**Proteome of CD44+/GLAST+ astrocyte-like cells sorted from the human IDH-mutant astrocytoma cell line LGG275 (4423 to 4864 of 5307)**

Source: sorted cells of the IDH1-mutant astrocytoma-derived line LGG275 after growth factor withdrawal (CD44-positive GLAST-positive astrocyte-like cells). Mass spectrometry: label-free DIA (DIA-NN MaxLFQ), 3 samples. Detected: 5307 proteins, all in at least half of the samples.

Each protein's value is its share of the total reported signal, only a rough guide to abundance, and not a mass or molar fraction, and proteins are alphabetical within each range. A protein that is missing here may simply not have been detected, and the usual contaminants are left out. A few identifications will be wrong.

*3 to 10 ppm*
Gene	Name
AAGAB	Alpha- and gamma-adaptin-binding protein p34
ABCA8	ABC-type organic anion transporter ABCA8
ADAM22	Disintegrin and metalloproteinase domain-containing protein 22
ADCK1	AarF domain-containing protein kinase 1
AFF4	AF4/FMR2 family member 4
AFG1L	AFG1-like ATPase
AK6	Adenylate kinase isoenzyme 6
AKT1	RAC-alpha serine/threonine-protein kinase
ALG13	UDP-N-acetylglucosamine transferase subunit ALG13
ALKBH5	RNA demethylase ALKBH5
ANAPC1	Anaphase-promoting complex subunit 1
ANAPC4	Anaphase-promoting complex subunit 4
ANKRD13A	Ankyrin repeat domain-containing protein 13A
ANKRD46	Ankyrin repeat domain-containing protein 46
ANXA11	Annexin A11
AP5Z1	AP-5 complex subunit zeta-1
APBB1	Amyloid beta precursor protein binding family B member 1
APC	Adenomatous polyposis coli protein
APOL2	Apolipoprotein L2
APTX	Aprataxin
ARHGEF10L	Rho guanine nucleotide exchange factor 10-like protein
ARHGEF40	Rho guanine nucleotide exchange factor 40
ARHGEF9	Rho guanine nucleotide exchange factor 9
ARSK	Arylsulfatase K
ATF7IP	Activating transcription factor 7-interacting protein 1
ATG13	Autophagy-related protein 13
ATM	Serine-protein kinase ATM
ATP2C1	Calcium-transporting ATPase type 2C member 1
AVL9	Late secretory pathway protein AVL9 homolog
B4GALT7	Beta-1,4-galactosyltransferase 7
BCAM	Basal cell adhesion molecule
BCAS3	BCAS3 microtubule associated cell migration factor
BCHE	Cholinesterase
BCL2	Apoptosis regulator Bcl-2
BIRC3/BIRC2	Baculoviral IAP repeat-containing protein 3
BLOC1S2	Biogenesis of lysosome-related organelles complex 1 subunit 2
BNIP2	BCL2/adenovirus E1B 19 kDa protein-interacting protein 2
BRD1	Bromodomain-containing protein 1
BUD13	BUD13 homolog
C11orf96	Uncharacterized protein C11orf96
C17orf75	Protein Njmu-R1
CACNB2	Voltage-dependent L-type calcium channel subunit beta-2
CAMK2A	Calcium/calmodulin-dependent protein kinase type II subunit alpha
CAMSAP1	Calmodulin-regulated spectrin-associated protein 1
CBX2	Chromobox protein homolog 2
CCDC134	Coiled-coil domain-containing protein 134
CCDC86	Coiled-coil domain-containing protein 86
CCNA2	Cyclin-A2
CDK13	Cyclin-dependent kinase 13
CFAP410	Cilia- and flagella-associated protein 410
CHD7	Chromodomain-helicase-DNA-binding protein 7
CHD8	Chromodomain-helicase-DNA-binding protein 8
CHN1	N-chimaerin
CHST7	Carbohydrate sulfotransferase 7
CIAO2A	Cytosolic iron-sulfur assembly component 2A
CIAO3	Cytosolic iron-sulfur assembly component 3
CIZ1	Cip1-interacting zinc finger protein
CLYBL	Citramalyl-CoA lyase, mitochondrial
CNOT4	CCR4-NOT transcription complex subunit 4
COA1	Cytochrome c oxidase assembly factor 1 homolog
COG1	Conserved oligomeric Golgi complex subunit 1
COIL	Coilin
CPNE5	Copine-5
CRACD	Capping protein-inhibiting regulator of actin dynamics
CRB2	Protein crumbs homolog 2
CRTC3	CREB-regulated transcription coactivator 3
CSTF2T	Cleavage stimulation factor subunit 2 tau variant
CTDNEP1	CTD nuclear envelope phosphatase 1
CTTNBP2NL	CTTNBP2 N-terminal-like protein
CTU2	Cytoplasmic tRNA 2-thiolation protein 2
CUL4A	Cullin-4A
CXorf38	Uncharacterized protein CXorf38
DDX28	Probable ATP-dependent RNA helicase DDX28
DDX31	ATP-dependent DNA helicase DDX31
DEGS1	Sphingolipid delta(4)-desaturase DES1
DGKA	Diacylglycerol kinase alpha
DHPS	Deoxyhypusine synthase
DHX8	ATP-dependent RNA helicase DHX8
DIPK2A	Divergent protein kinase domain 2A
DISP2	Protein dispatched homolog 2
DNAJC30	DnaJ homolog subfamily C member 30, mitochondrial
DNMT1	DNA (cytosine-5)-methyltransferase 1
DOLK	Dolichol kinase
DOP1B	Protein DOP1B
DPP8	Dipeptidyl peptidase 8
DSN1	Kinetochore-associated protein DSN1 homolog
DUSP12	Dual specificity protein phosphatase 12
DYNC2H1	Cytoplasmic dynein 2 heavy chain 1
EFHD1	EF-hand domain-containing protein D1
EFNB1	Ephrin-B1
EFR3B	Protein EFR3 homolog B
EIF2D	Eukaryotic translation initiation factor 2D
EIF4E2	Eukaryotic translation initiation factor 4E type 2
ELAVL4	ELAV-like protein 4
ELOA	Elongin-A
ELOVL1	Very long chain fatty acid elongase 1
ELOVL2	Very long chain fatty acid elongase 2
ELP5	Elongator complex protein 5
ENGASE	Cytosolic endo-beta-N-acetylglucosaminidase
EP400	E1A-binding protein p400
EPB41L1	Band 4.1-like protein 1
EPHA4	Ephrin type-A receptor 4
EPHB3	Ephrin type-B receptor 3
ERCC3	General transcription and DNA repair factor IIH helicase/translocase subunit XPB
ERI1	3'-5' exoribonuclease 1
EVI5L	EVI5-like protein
EXTL2	Exostosin-like 2
FAM114A1	Protein NOXP20
FARP2	FERM, ARHGEF and pleckstrin domain-containing protein 2
FARS2	Phenylalanine--tRNA ligase, mitochondrial
FBH1	F-box DNA helicase 1
FBXL17	F-box/LRR-repeat protein 17
FBXO3	F-box only protein 3
FBXO30	F-box only protein 30
FBXO7	F-box only protein 7
FCF1	rRNA-processing protein FCF1 homolog
FCHO2	F-BAR domain only protein 2
FRMD4A	FERM domain-containing protein 4A
FRMD8	FERM domain-containing protein 8
FUT8	Alpha-(1,6)-fucosyltransferase
GAB2	GRB2-associated-binding protein 2
GABBR2	Gamma-aminobutyric acid type B receptor subunit 2
GALK2	N-acetylgalactosamine kinase
GATAD2A	Transcriptional repressor p66-alpha
GBA2	Non-lysosomal glucosylceramidase
GLMN	Glomulin
GOLGA7	Golgin subfamily A member 7
GORASP1	Golgi reassembly-stacking protein 1
GPALPP1	GPALPP motifs-containing protein 1
GPATCH11	G patch domain-containing protein 11
GRK2	Beta-adrenergic receptor kinase 1
GTF2H2/GTF2H2C	General transcription factor IIH subunit 2
GTPBP8	GTP-binding protein 8
HAX1	HCLS1-associated protein X-1
HEMK2	Methyltransferase HEMK2
HLTF	Helicase-like transcription factor
HSPA12A	Heat shock 70 kDa protein 12A
IDS	Iduronate 2-sulfatase
IFT22	Intraflagellar transport protein 22 homolog
IFT46	Intraflagellar transport protein 46 homolog
IKBKG	NF-kappa-B essential modulator
ILDR2	Immunoglobulin-like domain-containing receptor 2
ING1	Inhibitor of growth protein 1
INPP1	Inositol polyphosphate 1-phosphatase
INTS10	Integrator complex subunit 10
INTS11	Integrator complex subunit 11
INTS2	Integrator complex subunit 2
INTS9	Integrator complex subunit 9
IPO4	Importin-4
IRF3	Interferon regulatory factor 3
IRS2	Insulin receptor substrate 2
ITCH	E3 ubiquitin-protein ligase Itchy homolog
ITFG1	T-cell immunomodulatory protein
ITGA6	Integrin alpha-6
ITM2B	Integral membrane protein 2B
ITPR1	Inositol 1,4,5-trisphosphate-gated calcium channel ITPR1
JMY	Junction-mediating and -regulatory protein
KANK2	KN motif and ankyrin repeat domain-containing protein 2
KAT2B	Histone acetyltransferase KAT2B
KBTBD2	Kelch repeat and BTB domain-containing protein 2
KCMF1	E3 ubiquitin-protein ligase KCMF1
KCNJ10	ATP-sensitive inward rectifier potassium channel 10
KCNN3	Small conductance calcium-activated potassium channel protein 3
KDM4A	Lysine-specific demethylase 4A
KDM5B	Lysine-specific demethylase 5B
KIAA2013	Uncharacterized protein KIAA2013
KIF5C	Kinesin heavy chain isoform 5C
KLHL13	Kelch-like protein 13
KMT2C	Histone-lysine N-methyltransferase 2C
LAGE3	EKC/KEOPS complex subunit LAGE3
LAMC1	Laminin subunit gamma-1
LENG8	Leukocyte receptor cluster member 8
LETMD1	LETM1 domain-containing protein 1
LIMD1	LIM domain-containing protein 1
LMBRD2	G-protein coupled receptor-associated protein LMBRD2
LMCD1	LIM and cysteine-rich domains protein 1
LRATD2	Protein LRATD2
LRWD1	Leucine-rich repeat and WD repeat-containing protein 1
LSAMP	Limbic system-associated membrane protein
MAD2L1	Mitotic spindle assembly checkpoint protein MAD2A
MAGED4	Melanoma-associated antigen D4
MAGI2	Membrane-associated guanylate kinase, WW and PDZ domain-containing protein 2
MAML2	Mastermind-like protein 2
MAN2A2	Alpha-mannosidase 2x
MAP3K7	Mitogen-activated protein kinase kinase kinase 7
MBD1	Methyl-CpG-binding domain protein 1
MBLAC2	Acyl-coenzyme A thioesterase MBLAC2
MCL1	Induced myeloid leukemia cell differentiation protein Mcl-1
MDN1	Midasin
MDP1	Magnesium-dependent phosphatase 1
MED1	Mediator of RNA polymerase II transcription subunit 1
MED12	Mediator of RNA polymerase II transcription subunit 12
MED14	Mediator of RNA polymerase II transcription subunit 14
MED15	Mediator of RNA polymerase II transcription subunit 15
MED27	Mediator of RNA polymerase II transcription subunit 27
MEGF8	Multiple epidermal growth factor-like domains protein 8
MEGF9	Multiple epidermal growth factor-like domains protein 9
METTL26	Methyltransferase-like 26
METTL9	Protein-L-histidine N-pros-methyltransferase
MICAL3	[F-actin]-monooxygenase MICAL3
MIOS	GATOR2 complex protein MIOS
MLST8	Target of rapamycin complex subunit LST8
MPLKIP	M-phase-specific PLK1-interacting protein
MRGBP	MRG/MORF4L-binding protein
MRM1	rRNA methyltransferase 1, mitochondrial
MRPL35	Large ribosomal subunit protein bL35m
MRPL51	Large ribosomal subunit protein mL51
MRTFB	Myocardin-related transcription factor B
MT-ND2	NADH-ubiquinone oxidoreductase chain 2
MT-ND5	NADH-ubiquinone oxidoreductase chain 5
MTA3	Metastasis-associated protein MTA3
MTARC1	Mitochondrial amidoxime-reducing component 1
MTERF3	Transcription termination factor 3, mitochondrial
MTHFR	Methylenetetrahydrofolate reductase (NADPH)
MTM1	Myotubularin
MTMR3	Phosphatidylinositol-3,5-bisphosphate 3-phosphatase MTMR3
MTNAP1	Mitochondrial nucleoid-associated protein 1
MVP	Major vault protein
MYO10	Unconventional myosin-X
MZT2B/MZT2A	Mitotic-spindle organizing protein 2B
NAA30	N-alpha-acetyltransferase 30
NCOA1	Nuclear receptor coactivator 1
NDUFAF1	Complex I intermediate-associated protein 30, mitochondrial
NDUFB8	NADH dehydrogenase [ubiquinone] 1 beta subcomplex subunit 8, mitochondrial
NECAB2	N-terminal EF-hand calcium-binding protein 2
NEDD1	Protein NEDD1
NFIC	Nuclear factor 1 C-type
NFKBIB	NF-kappa-B inhibitor beta
NFRKB	Nuclear factor related to kappa-B-binding protein
NFXL1	NF-X1-type zinc finger protein NFXL1
NHEJ1	Non-homologous end-joining factor 1
NKIRAS2	NF-kappa-B inhibitor-interacting Ras-like protein 2
NKRF	NF-kappa-B-repressing factor
NOB1	RNA-binding protein NOB1
NOP53	Ribosome biogenesis protein NOP53
NOP9	Nucleolar protein 9
NRDE2	Nuclear exosome regulator NRDE2
NSMCE1	Non-structural maintenance of chromosomes element 1 homolog
NSMCE3	Non-structural maintenance of chromosomes element 3 homolog
NUFIP2	FMR1-interacting protein NUFIP2
NUMBL	Numb-like protein
ORC2	Origin recognition complex subunit 2
ORC3	Origin recognition complex subunit 3
OSBPL11	Oxysterol-binding protein-related protein 11
OSBPL1A	Oxysterol-binding protein-related protein 1
OSBPL5	Oxysterol-binding protein-related protein 5
OSBPL9	Oxysterol-binding protein-related protein 9
P4HTM	Transmembrane prolyl 4-hydroxylase
PAFAH2	Platelet-activating factor acetylhydrolase 2, cytoplasmic
PALD1	Paladin
PALMD	Palmdelphin
PARP2	Poly [ADP-ribose] polymerase 2
PAX6	Paired box protein Pax-6
PBX1	Pre-B-cell leukemia transcription factor 1
PCBP4	Poly(rC)-binding protein 4
PCDHGA10	Protocadherin gamma-A10
PDF	Peptide deformylase, mitochondrial
PDLIM3	PDZ and LIM domain protein 3
PDSS2	All trans-polyprenyl-diphosphate synthase PDSS2
PEAK1	Inactive tyrosine-protein kinase PEAK1
PEX1	Peroxisomal ATPase PEX1
PEX6	Peroxisomal ATPase PEX6
PHC3	Polyhomeotic-like protein 3
PHF3	PHD finger protein 3
PHKB	Phosphorylase b kinase regulatory subunit beta
PHKG2	Phosphorylase b kinase gamma catalytic chain, liver/testis isoform
PIAS1	E3 SUMO-protein ligase PIAS1
PIGG	GPI ethanolamine phosphate transferase 2, catalytic subunit
PIKFYVE	1-phosphatidylinositol 3-phosphate 5-kinase
PJA2	E3 ubiquitin-protein ligase Praja-2
PLA2G6	85/88 kDa calcium-independent phospholipase A2
PLTP	Phospholipid transfer protein
PLXNA1	Plexin-A1
PMS2	Mismatch repair endonuclease PMS2
POLR1C	DNA-directed RNA polymerases I and III subunit RPAC1
POLR1G	DNA-directed RNA polymerase I subunit RPA34
POLR2D	DNA-directed RNA polymerase II subunit RPB4
PPFIA1	Liprin-alpha-1
PPM1E	Protein phosphatase 1E
PPP3CC	Serine/threonine-protein phosphatase 2B catalytic subunit gamma isoform
PPP4R2	Serine/threonine-protein phosphatase 4 regulatory subunit 2
PRKCI	Protein kinase C iota type
PRKD1	Serine/threonine-protein kinase D1
PROM2	Prominin-2
PRORP	Mitochondrial ribonuclease P catalytic subunit
PRPF39	Pre-mRNA-processing factor 39
PRR12	Proline-rich protein 12
PRRC2B	Protein PRRC2B
PRUNE1	Exopolyphosphatase PRUNE1
PTPRE	Receptor-type tyrosine-protein phosphatase epsilon
PUDP	Pseudouridine-5'-phosphatase
PUS7	Pseudouridylate synthase 7 homolog
RAB28	Ras-related protein Rab-28
RAB30	Ras-related protein Rab-30
RAB3A	Ras-related protein Rab-3A
RABL2A/RABL2B	Rab-like protein 2A
RAMAC	RNA guanine-N7 methyltransferase activating subunit
RANBP9	Ran-binding protein 9
RAPGEF2	Rap guanine nucleotide exchange factor 2
RBBP6	E3 ubiquitin-protein ligase RBBP6
RBM27	RNA-binding protein 27
RBM34	RNA-binding protein 34
RBM4B	RNA-binding protein 4B
RBM6	RNA-binding protein 6
RELCH	RAB11-binding protein RELCH
REXO4	RNA exonuclease 4
RFX2	DNA-binding protein RFX2
RGL2	Ral guanine nucleotide dissociation stimulator-like 2
RIGI	Antiviral innate immune response receptor RIG-I
RIOX2	Ribosomal oxygenase 2
RNASEH2A	Ribonuclease H2 subunit A
RNASEH2B	Ribonuclease H2 subunit B
RNASEH2C	Ribonuclease H2 subunit C
RND2	Rho-related GTP-binding protein RhoN
RNF114	E3 ubiquitin-protein ligase RNF114
RNF126	E3 ubiquitin-protein ligase RNF126
RNF170	E3 ubiquitin-protein ligase RNF170
ROBO2	Roundabout homolog 2
ROCK1	Rho-associated protein kinase 1
RPP14	Ribonuclease P protein subunit p14
RPS19BP1	Active regulator of SIRT1
RRP15	RRP15-like protein
S1PR1	Sphingosine 1-phosphate receptor 1
SALL1	Sal-like protein 1
SAMD1	Sterile alpha motif domain-containing protein 1
SAMD4B	Protein Smaug homolog 2
SAPCD2	Suppressor APC domain-containing protein 2
SCAF11	Protein SCAF11
SCOC	Short coiled-coil protein
SEC24D	Protein transport protein Sec24D
SELENON	Selenoprotein N
SETD1A	Histone-lysine N-methyltransferase SETD1A
SFSWAP	Splicing factor, suppressor of white-apricot homolog
SH3BP4	SH3 domain-binding protein 4
SHOC2	Leucine-rich repeat protein SHOC-2
SHROOM2	Protein Shroom2
SLAIN1	SLAIN motif-containing protein 1
SLAIN2	SLAIN motif-containing protein 2
SLC30A5	Proton-coupled zinc antiporter SLC30A5
SLC30A6	Zinc transporter 6
SLC41A3	Solute carrier family 41 member 3
SLMAP	Sarcolemmal membrane-associated protein
SMAD3	Mothers against decapentaplegic homolog 3
SMC5	Structural maintenance of chromosomes protein 5
SMPD1	Sphingomyelin phosphodiesterase
SNIP1	Smad nuclear-interacting protein 1
SNX13	Sorting nexin-13
SOX5	Transcription factor SOX-5
SPATS2	Spermatogenesis-associated serine-rich protein 2
SPC25	Kinetochore protein Spc25
SPEN	Msx2-interacting protein
SPG21	Maspardin
SQSTM1	Sequestosome-1
SRA1	Steroid receptor RNA activator 1
SRCAP	Helicase SRCAP
STK25	Serine/threonine-protein kinase 25
STK3	Serine/threonine-protein kinase 3
STX16	Syntaxin-16
SUGCT	Succinyl-CoA:glutarate CoA-transferase
SUZ12	Polycomb protein SUZ12
SYNGR1	Synaptogyrin-1
TAF4	Transcription initiation factor TFIID subunit 4
TAF5	Transcription initiation factor TFIID subunit 5
TAF6L	TAF6-like RNA polymerase II p300/CBP-associated factor-associated factor 65 kDa subunit 6L
TAF7	Transcription initiation factor TFIID subunit 7
TASOR2	Protein TASOR 2
TBC1D10A	TBC1 domain family member 10A
TBC1D10B	TBC1 domain family member 10B
TFPI	Tissue factor pathway inhibitor
TGFBRAP1	Transforming growth factor-beta receptor-associated protein 1
TGOLN2	Trans-Golgi network integral membrane protein 2
THUMPD3	tRNA (guanine(6)-N(2))-methyltransferase THUMP3
TIMM8A	Mitochondrial import inner membrane translocase subunit Tim8 A
TLE1	Transducin-like enhancer protein 1
TMEM175	Endosomal/lysosomal proton channel TMEM175
TMEM181	Transmembrane protein 181
TMEM263	Transmembrane protein 263
TMOD1	Tropomodulin-1
TNIK	TRAF2 and NCK-interacting protein kinase
TNR	Tenascin-R
TOMM40L	Mitochondrial import receptor subunit TOM40B
TOR2A	Torsin-2A
TRABD	TraB domain-containing protein
TRADD	Tumor necrosis factor receptor type 1-associated DEATH domain protein
TRAPPC11	Trafficking protein particle complex subunit 11
TRAPPC2/TRAPPC2B	Trafficking protein particle complex subunit 2
TRMT61B	tRNA (adenine(58)-N(1))-methyltransferase, mitochondrial
TRPT1	tRNA 2'-phosphotransferase 1
TSC1	Hamartin
TSNARE1	t-SNARE domain-containing protein 1
TSR2	Pre-rRNA-processing protein TSR2 homolog
TTC28	Tetratricopeptide repeat protein 28
TTYH2	Protein tweety homolog 2
TXLNA	Alpha-taxilin
UACA	Uveal autoantigen with coiled-coil domains and ankyrin repeats
UBE2G1	Ubiquitin-conjugating enzyme E2 G1
UBE3A	Ubiquitin-protein ligase E3A
UNC119	Protein unc-119 homolog A
USE1	Vesicle transport protein USE1
USP15	Ubiquitin carboxyl-terminal hydrolase 15
USP16	Ubiquitin carboxyl-terminal hydrolase 16
USP27X/USP22	Ubiquitin carboxyl-terminal hydrolase 27
USP40	Ubiquitin carboxyl-terminal hydrolase 40
USP46	Ubiquitin carboxyl-terminal hydrolase 46
USP48	Ubiquitin carboxyl-terminal hydrolase 48
UST	Uronyl 2-sulfotransferase
UTP11	Probable U3 small nucleolar RNA-associated protein 11
VAMP4	Vesicle-associated membrane protein 4
VPS41	Vacuolar protein sorting-associated protein 41 homolog
WARS2	Tryptophan--tRNA ligase, mitochondrial
WDFY3	WD repeat and FYVE domain-containing protein 3
WDR11	WD repeat-containing protein 11
WDR26	WD repeat-containing protein 26
WDR41	WD repeat-containing protein 41
WDR70	WD repeat-containing protein 70
WRAP53	Telomerase Cajal body protein 1
WRNIP1	ATPase WRNIP1
XPC	DNA repair protein complementing XP-C cells
ZC3H11A	Zinc finger CCCH domain-containing protein 11A
ZCCHC24	Zinc finger CCHC domain-containing protein 24
ZEB1	Zinc finger E-box-binding homeobox 1
ZEB2	Zinc finger E-box-binding homeobox 2
ZFTRAF1	Zinc finger TRAF-type-containing protein 1
ZFY/ZFX	Zinc finger Y-chromosomal protein
ZFYVE1	Zinc finger FYVE domain-containing protein 1
ZFYVE16	Zinc finger FYVE domain-containing protein 16
ZFYVE19	Abscission/NoCut checkpoint regulator
ZFYVE21	Zinc finger FYVE domain-containing protein 21
ZHX2	Zinc fingers and homeoboxes protein 2
ZKSCAN1	Zinc finger protein with KRAB and SCAN domains 1
ZNF148	Zinc finger protein 148
ZNF219	Zinc finger protein 219
ZNF24	Zinc finger protein 24
ZNF316	Zinc finger protein 316
ZNF318	Zinc finger protein 318
ZNF358	Zinc finger protein 358
ZNF362	Zinc finger protein 362
ZNF384	Zinc finger protein 384
ZNF629	Zinc finger protein 629
ZNF687	Zinc finger protein 687
ZNF700	Zinc finger protein 700
ZNF830	Zinc finger protein 830